## Small Glutamine-rich Tetratrico repeat protein (sgt-1) in Caenorhabditis elegans [Q21746]

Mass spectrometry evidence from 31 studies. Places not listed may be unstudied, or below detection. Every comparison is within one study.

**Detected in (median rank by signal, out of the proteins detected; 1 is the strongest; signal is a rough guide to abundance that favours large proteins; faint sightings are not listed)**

- whole organism  rank 300 of 3800 (7 studies, 180 to 720)
- larva  rank 300 of 3300 (1 study)
- whole animal  rank 390 of 4300 (5 studies, 140 to 2300)
- dauer larva  rank 350 of 3100 (1 study)
- whole body  rank 370 of 3300 (8 studies, middle half 320 to 570)
- young adult  rank 480 of 4900 (3 studies, 210 to 610)
- L4 larva  rank 290 of 1700 (1 study)
- embryo  rank 350 of 1900 (1 study)
- adult worm  rank 400 of 2100 (1 study)
- germline  rank 300 of 720 (1 study)
- gonad  rank 620 of 2500 (1 study)
- whole worm  rank 610 of 1400 (1 study)
- intestine  rank 820 of 2100 (1 study)

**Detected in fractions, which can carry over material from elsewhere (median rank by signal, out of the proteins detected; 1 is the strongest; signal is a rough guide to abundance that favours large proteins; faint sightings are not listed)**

- whole-animal lysate, soluble fraction  rank 230 of 4000 (1 study)

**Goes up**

- daf-2(e1370) vs wild type, both at day 15 of adulthood — whole adult C. elegans worms — 2.1-fold (n=4)

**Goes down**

- adult day 10 vs adult day 1 — single whole adult Caenorhabditis elegans worms — 1.6-fold (n=10)
- adult day 5 vs adult day 1 — single whole adult Caenorhabditis elegans worms — 1.7-fold (n=11)
- added Sip1 vs no added chaperone — insoluble fraction of lysate from non-synchronized hsp-17 deletion Caenorhabditis elegans heated at 37 °C — 24-fold (n=4)

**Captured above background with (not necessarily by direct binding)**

- GCN-1 pull-down vs N2 control — GFP-Trap pull-downs from Caenorhabditis elegans — 8.9-fold (n=3)

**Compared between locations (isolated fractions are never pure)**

- gonad vs intestine, tissue pooled from five worms — Caenorhabditis elegans — 1.6-fold higher (n=4)

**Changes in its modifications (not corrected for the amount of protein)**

- K109 ubiquitination (diGly remnant on lysine) (Q21746): rpn-6 RNAi vs empty-vector RNAi — whole day-5 adult Caenorhabditis elegans worms — 3.1-fold higher (n=3)
- K6 ubiquitination (diGly remnant on lysine) (Q21746): rpn-6 RNAi vs empty-vector RNAi — whole day-5 adult Caenorhabditis elegans worms — 1.8-fold lower (n=3)